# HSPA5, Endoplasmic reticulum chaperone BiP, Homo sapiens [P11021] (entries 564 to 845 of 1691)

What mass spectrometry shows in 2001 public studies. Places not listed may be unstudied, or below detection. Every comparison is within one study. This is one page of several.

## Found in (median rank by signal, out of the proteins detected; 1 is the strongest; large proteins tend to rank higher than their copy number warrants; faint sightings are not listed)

monocyte-derived dendritic cells [#40 of 2100 (1 study)]
pancreatic ductal adenocarcinoma cells [#33 of 1400 (1 study)]
NCI-H838 cells [#49 of 3100 (1 study)]
oral squamous cell carcinoma tissue [#36 of 1700 (1 study)]
gingival fibroblasts (Homo sapiens with Human alphaherpesvirus 1) [#63 of 5200 (1 study)]
KURAMOCHI cells [#63 of 5100 (1 study)]
thyroid [#39 of 1900 (3 studies, 33 to 91)]
iPSC-derived dopaminergic neurons [#83 of 8800 (1 study)]
DU145 cells [#70 of 6200 (2 studies, 68 to 73)]
NCI-H1975 cells [#66 of 5500 (2 studies, 36 to 97)]
bone marrow mesenchymal progenitor cells [#53 of 3500 (1 study)]
mature monocyte-derived dendritic cells (Homo sapiens with human herpesvirus 2) [#56 of 3800 (1 study)]
colon mucosa [#56 of 3700 (4 studies, 20 to 130)]
H1975 cells [#50 of 3000 (1 study)]
monocyte-derived mature dendritic cells (Homo sapiens with Human alphaherpesvirus 1) [#57 of 3900 (1 study)]
LS174T cells [#63 of 4700 (2 studies, 48 to 78)]
cultured adipocytes [#71 of 6000 (1 study)]
MEG-01 cells [#78 of 7300 (2 studies, 58 to 99)]
OSU-CLL cells [#27 of 840 (1 study)]
Patu-T cells [#49 of 2800 (1 study)]
activated CD4+ T cells [#55 of 3400 (1 study)]
Hs 766T cells [#46 of 2400 (2 studies, 38 to 54)]
proximal colon [#37 of 1600 (1 study)]
SUIT-2 cells [#45 of 2300 (2 studies)]
NIH:OVCAR-3 cells [#66 of 4900 (1 study)]
brown adipocytes [#52 of 3100 (1 study)]
PL45 cells [#47 of 2500 (1 study)]
Mast97 cells [#89 of 8700 (1 study)]
bile duct [#50 of 2800 (2 studies, 27 to 73)]
HT-29 cells [#81 of 7100 (6 studies, 37 to 160)]
platelets [#54 of 3100 (7 studies, 28 to 110)]
nasal epithelium ALI culture [#64 of 4300 (1 study)]
LX-2 cells [#84 of 7300 (2 studies, 75 to 92)]
SK-HEP-1 cells [#59 of 3600 (1 study)]
meningioma [#32 of 1100 (3 studies, 26 to 100)]
HEK293T cells (Homo sapiens with Human immunodeficiency virus 2) [#28 of 820 (1 study)]
lymph node [#44 of 2000 (1 study)]
RS4;11 cells [#75 of 5800 (1 study)]
IGROV1 cells [#71 of 5200 (1 study)]
foreskin fibroblasts [#54 of 3000 (3 studies, 17 to 81)]
kidney organoids [#62 of 3800 (2 studies, 52 to 71)]
H292 cells [#41 of 1700 (1 study)]
SiHa cells [#38 of 1400 (1 study)]
esophagus [#53 of 2800 (6 studies, 35 to 130)]
small intestine epithelium [#30 of 890 (1 study)]
right atrium [#73 of 5200 (2 studies, 66 to 80)]
iPSC-derived neural stem cells (Homo sapiens with Zika virus) [#39 of 1500 (1 study)]
LN-229 cells [#45 of 2000 (2 studies, 14 to 76)]
HCT-15 cells [#78 of 5900 (2 studies, 25 to 130)]
JeKo-1 cells [#76 of 5500 (1 study)]
triple-negative breast cancer cells [#49 of 2300 (1 study)]
MelJuSo cells [#73 of 5000 (2 studies, 36 to 110)]
tubulointerstitium [#37 of 1300 (1 study)]
liver metastasis [#87 of 7000 (1 study)]
kidney cortex [#58 of 3100 (3 studies, 43 to 76)]
chorionic villus [#27 of 680 (1 study)]
hepatocyte spheroids [#59 of 3200 (3 studies, 46 to 88)]
RPE1 cells [#57 of 3000 (6 studies, 23 to 71)]
CD8+ T cells [#48 of 2100 (5 studies, 29 to 86)]
blood platelets [#46 of 1900 (3 studies, 41 to 130)]
SK-N-BE(2)-C cells [#72 of 4700 (1 study)]
H1299 cells [#90 of 7300 (3 studies, 84 to 140)]
hepatocytes [#63 of 3500 (7 studies, 12 to 150)]
BT-474 cells [#81 of 5800 (4 studies, 18 to 210)]
colon [#56 of 2700 (11 studies, middle half 32 to 110)]
JSQ-3 cells [#61 of 3300 (1 study)]
induced neurons [#82 of 5900 (5 studies, 31 to 140)]
A673 cells [#82 of 5900 (2 studies, 23 to 140)]
OE33 cells [#72 of 4600 (2 studies, 63 to 82)]
bone marrow [#67 of 3800 (2 studies, 60 to 74)]
HEK293 cells [#80 of 5500 (52 studies, middle half 44 to 130)]
pluripotent stem cell-derived neurons [#69 of 4100 (1 study)]
Caki-2 cells [#50 of 2100 (2 studies, 46 to 53)]
adipose tissue mast cells [#59 of 3000 (1 study)]
mitral valve [#59 of 3000 (1 study)]
primary hepatocytes [#76 of 4900 (3 studies, 69 to 80)]
Caki-1 cells [#51 of 2200 (3 studies, 26 to 51)]
cultured breast cell line [#91 of 6900 (1 study)]
fibroblastic foci [#49 of 2000 (2 studies, 38 to 60)]
skin mast cells [#60 of 2900 (1 study)]
adrenal gland [#89 of 6300 (3 studies, 54 to 140)]
OMM2.5 cells [#65 of 3400 (1 study)]
MDA-MB-231-LM2 cells [#84 of 5600 (1 study)]
CCRF-CEM cells [#68 of 3600 (1 study)]
leukemic stem/progenitor cells [#100 of 7800 (1 study)]
cardiac microtissue [#65 of 3300 (1 study)]
brain organoids (Homo sapiens with Oropouche virus) [#82 of 5200 (1 study)]
endometrial organoids [#37 of 1100 (1 study)]
iris [#60 of 2800 (1 study)]
Huh7 xenograft tumor (Homo sapiens with Mus musculus) [#76 of 4400 (1 study)]
MOLT-4 cells [#86 of 5600 (2 studies, 80 to 93)]
LOUCY cells [#70 of 3600 (1 study)]
mature scar [#44 of 1400 (1 study)]
Burkitt lymphoma tumor [#83 of 4900 (1 study)]
jejunal enteroids [#98 of 6700 (1 study)]
sperm [#61 of 2600 (9 studies, middle half 30 to 66)]
left atrial appendage [#56 of 2200 (1 study)]
ventricular zone [#61 of 2600 (1 study)]
gingival crevicular fluid (Homo sapiens with microbial community) [#60 of 2500 (1 study)]
MKL-1 cells (Homo sapiens with Merkel cell polyomavirus) [#76 of 3900 (1 study)]
HPB-ALL cells [#70 of 3200 (1 study)]
UM-UC-3 cells [#80 of 4100 (2 studies, 45 to 110)]
Purkinje cells [#72 of 3400 (1 study)]
double-positive cells [#94 of 5800 (1 study)]
medulloblastoma tumor [#110 of 8300 (1 study)]
cervical squamous cell carcinoma cells [#99 of 6300 (1 study)]
NCI-H2030 cells [#94 of 5600 (2 studies, 41 to 150)]
teratoma [#73 of 3400 (1 study)]
H460 cells [#86 of 4800 (2 studies, 11 to 160)]
T cells [#77 of 3700 (7 studies, 23 to 120)]
colorectal tumor [#80 of 4000 (5 studies, 25 to 270)]
premotor cortex [#77 of 3700 (1 study)]
synovial membrane [#110 of 7000 (1 study)]
metastatic tumor [#58 of 2100 (1 study)]
BLM cells [#110 of 7700 (1 study)]
telencephalic organoids [#98 of 5900 (1 study)]
memory T cells [#95 of 5500 (1 study)]
CD4+ T cells [#67 of 2700 (5 studies, 40 to 160)]
iPSC-derived neural stem cells (Homo sapiens with Dengue virus) [#50 of 1500 (1 study)]
kidney tubules [#91 of 5000 (1 study)]
CaOV3 cells [#93 of 5000 (1 study)]
MOLM-13 cells [#92 of 4800 (4 studies, 30 to 100)]
cartilage [#33 of 620 (1 study)]
T-REx-293 cells [#110 of 7100 (2 studies, 66 to 160)]
HEK293 Flp-In cells [#120 of 8400 (1 study)]
3D intestinal model [#44 of 1100 (1 study)]
OV81.2 cells [#110 of 7200 (1 study)]
T-ALL cells [#94 of 4800 (2 studies, 34 to 150)]
iPSC-derived cardiomyocyte differentiation culture [#90 of 4400 (1 study)]
PANC-1 and stellate cell co-culture [#64 of 2200 (1 study)]
HSB-2 cells [#79 of 3300 (1 study)]
lung adenocarcinoma cells [#100 of 5600 (3 studies, 5 to 170)]
MAST109 cells [#130 of 8700 (1 study)]
ileal surface epithelium [#45 of 1100 (1 study)]
NLF cells [#84 of 3600 (1 study)]
Jurkat cells [#93 of 4400 (19 studies, middle half 57 to 160)]
ALL-SIL cells [#81 of 3300 (1 study)]
Hs68 cells [#48 of 1200 (1 study)]
head and neck squamous cell carcinoma tumor [#140 of 9200 (1 study)]
anterior lens capsule [#100 of 5500 (1 study)]
neurons [#110 of 5800 (1 study)]
organotypic epidermis [#120 of 6700 (1 study)]
pelvis [#110 of 5400 (1 study)]
kidney tubulointerstitium [#120 of 6800 (1 study)]
left atrium [#100 of 5300 (1 study)]
intestinal organoids [#50 of 1200 (2 studies, 41 to 59)]
pancreatic stroma [#65 of 2000 (1 study)]
intermediate monocytes [#93 of 4100 (1 study)]
jejunal enterocytes [#110 of 6200 (1 study)]
melanoma [#120 of 7300 (3 studies, 30 to 130)]
duodenum [#54 of 1300 (2 studies, 32 to 75)]
ES-2 cells [#100 of 4800 (1 study)]
skeletal muscle organoids [#45 of 920 (1 study)]
KCNR cells [#140 of 8700 (1 study)]
Flp-In 293 cells [#130 of 7700 (1 study)]
T24 cells [#82 of 3000 (3 studies, 21 to 480)]
lung [#80 of 2900 (12 studies, middle half 30 to 110)]
induced regulatory T cells [#89 of 3500 (1 study)]
maternal-fetal contact region [#53 of 1200 (1 study)]
pancreatic tumor stroma [#67 of 1900 (1 study)]
epiretinal membrane [#52 of 1200 (1 study)]
A549 cells (Homo sapiens with Influenza B virus) [#110 of 5300 (1 study)]
A549-ACE2 cells (Homo sapiens with Severe acute respiratory syndrome-related coronavirus) [#120 of 5700 (1 study)]
jejunal mucosa [#120 of 6400 (1 study)]
SCaBER cells [#120 of 5400 (1 study)]
hippocampal graft (Homo sapiens with Mus musculus) [#140 of 7600 (1 study)]
tonsil [#96 of 3600 (2 studies, 80 to 110)]
lung alveoli [#66 of 1700 (1 study)]
thymus [#89 of 3100 (1 study)]
terminal ileum [#63 of 1500 (1 study)]
skin epidermis [#25 of 240 (1 study)]
iPSC-derived neural stem cells [#63 of 1500 (1 study)]
intracellular in epithelial cells (Pseudomonas aeruginosa with Homo sapiens) [#110 of 4200 (1 study)]
gastric tumor tissue immune cells [#66 of 1600 (1 study)]
coronary artery [#49 of 880 (1 study)]
SK-BR-3 cells [#120 of 5600 (3 studies, 56 to 160)]
dentate gyrus [#120 of 4900 (1 study)]
air-liquid interface bronchial epithelial cultures (Homo sapiens with Rhinovirus C) [#74 of 1900 (1 study)]
dermis [#81 of 2300 (3 studies, 59 to 230)]
buccal epithelial cells [#36 of 440 (1 study)]
SU-DIPGXIII cells [#89 of 2600 (1 study)]
CD3+ T cells [#97 of 3100 (1 study)]
prostate [#88 of 2500 (5 studies, 13 to 160)]
HD-MB03 cells [#120 of 4300 (2 studies, 110 to 120)]
naive B cells [#100 of 3300 (2 studies)]
breast lobules [#54 of 900 (1 study)]
interventricular septum [#130 of 5400 (1 study)]
inner foreskin [#44 of 580 (1 study)]
melanoma tumor [#96 of 2700 (1 study)]
thoracic aorta [#150 of 6800 (1 study)]
QBI-293 cells [#150 of 7000 (1 study)]
regulatory T cells [#100 of 3100 (1 study)]
gastric tumor stroma [#73 of 1500 (1 study)]
retina [#120 of 4100 (2 studies)]
occipital artery [#120 of 4200 (1 study)]
temporal artery [#120 of 4200 (1 study)]
olfactory mucosa [#110 of 3300 (1 study)]
LUHMES cells [#130 of 4700 (2 studies, 79 to 180)]
menstrual blood-derived mesenchymal stem cells [#69 of 1300 (1 study)]
3D intestinal model (Homo sapiens with Entamoeba histolytica) [#68 of 1200 (1 study)]
lung airway cells [#75 of 1500 (1 study)]
skull [#130 of 4200 (2 studies, 76 to 180)]
breast [#93 of 2300 (6 studies, 66 to 150)]
chronic lymphocytic leukemia cells [#120 of 3800 (3 studies, 120 to 220)]
right atrial appendage [#120 of 3900 (1 study)]
uterine fluid [#98 of 2400 (1 study)]
PEER cells [#120 of 3400 (1 study)]
ovary [#120 of 3600 (2 studies, 80 to 160)]
naive T cells [#150 of 5400 (1 study)]
left ventricle [#150 of 5600 (4 studies, 100 to 220)]
PeTa cells [#120 of 3700 (1 study)]
adipocytes [#120 of 3700 (2 studies, 26 to 220)]
colon submucosa/wall [#110 of 3000 (1 study)]
embryo [#71 of 1200 (1 study)]
C-33 A cells [#76 of 1400 (1 study)]
conventional CD4+ T cells [#110 of 3000 (1 study)]
parietal cortex [#130 of 3700 (1 study)]
mobilized peripheral blood CD34+ cells [#190 of 8300 (1 study)]
glomerulus [#84 of 1600 (6 studies, 75 to 220)]
H9 embryonic stem cells [#140 of 4600 (1 study)]
SUP-T1 cells [#110 of 2700 (2 studies, 65 to 150)]
temporal lobe [#130 of 3800 (1 study)]
differentiated SH-SY5Y cells [#77 of 1300 (1 study)]
anus [#110 of 2600 (1 study)]
outer foreskin [#52 of 600 (1 study)]
iPSC-derived midbrain dopaminergic neurons [#180 of 6800 (2 studies, 46 to 300)]
kidney stone [#43 of 400 (1 study)]
occipital cortex [#130 of 3800 (1 study)]
epidermis [#83 of 1400 (6 studies, 35 to 140)]
kidney [#110 of 2700 (10 studies, middle half 66 to 140)]
medulla oblongata [#120 of 2900 (1 study)]
cortical plate [#110 of 2600 (1 study)]
umbilical cord blood [#100 of 2200 (1 study)]
perirhinal cortex [#160 of 4900 (1 study)]
vagina (microbial community with Homo sapiens) [#52 of 520 (1 study)]
KARPAS-45 cells [#130 of 3400 (1 study)]
hematopoietic stem cells [#140 of 3500 (1 study)]
carotid atherosclerotic plaque [#130 of 3000 (2 studies, 63 to 190)]
diffuse intrinsic pontine glioma cells [#120 of 2600 (1 study)]
SNU-475 cells [#75 of 1000 (1 study)]
vertebral bone marrow [#65 of 760 (1 study)]
amnion [#110 of 2100 (1 study)]
stratum corneum [#100 of 1800 (2 studies, 71 to 130)]
MSTO-211H spheroids [#46 of 360 (1 study)]
WaGa cells (Homo sapiens with Merkel cell polyomavirus) [#160 of 4200 (1 study)]
intervertebral disc (Homo sapiens with Mycobacterium tuberculosis) [#90 of 1400 (1 study)]
lymph node perfusate [#93 of 1500 (1 study)]
skin organoid epidermis [#200 of 7100 (1 study)]
epidermis of skin equivalent [#150 of 3700 (1 study)]
rectal cancer [#150 of 4000 (1 study)]
blood neutrophils [#150 of 3500 (10 studies, middle half 140 to 170)]
thrombus [#110 of 1800 (2 studies, 67 to 150)]
CHP-212 cells [#110 of 1900 (1 study)]
intestine [#120 of 2400 (2 studies, 110 to 140)]
circulating osteoprogenitor cells [#140 of 2900 (1 study)]
CA1 region of hippocampus [#190 of 5300 (1 study)]
P12-ICHIKAWA cells [#150 of 3300 (1 study)]
neutrophils [#140 of 3100 (4 studies, 72 to 160)]
HEK293T cells (Homo sapiens with Severe acute respiratory syndrome coronavirus 2) [#190 of 5200 (1 study)]
glomeruli [#73 of 790 (5 studies, 49 to 140)]
visceral adipose tissue [#120 of 2300 (3 studies, 110 to 130)]
epithelial cells [#140 of 2900 (1 study)]
cerebellum [#160 of 3700 (4 studies, 120 to 180)]
adrenal medulla [#130 of 2400 (1 study)]
heart left ventricle [#170 of 4000 (4 studies, 85 to 220)]
entorhinal cortex [#190 of 4800 (1 study)]
imBMEP-A cells [#160 of 3500 (1 study)]
high-grade glioma [#160 of 3500 (2 studies, 140 to 180)]
dorsolateral prefrontal cortex [#150 of 2800 (1 study)]
myocardium [#150 of 2800 (1 study)]
esophageal epithelium [#140 of 2500 (1 study)]
seminal vesicle [#120 of 1800 (1 study)]
uterosacral ligament [#87 of 870 (1 study)]
HEK293A cells [#200 of 4400 (1 study)]
pelvis bone marrow [#220 of 5500 (1 study)]
vertebra bone marrow [#220 of 5400 (1 study)]
tear fluid and conjunctival cells [#100 of 1100 (1 study)]
skin [#130 of 1800 (16 studies, middle half 75 to 220)]
upper respiratory tract swabs (Homo sapiens with Severe acute respiratory syndrome coronavirus 2) [#110 of 1200 (1 study)]
gingiva [#120 of 1400 (1 study)]
peritoneum [#56 of 320 (1 study)]
hippocampus [#200 of 4100 (4 studies, 96 to 350)]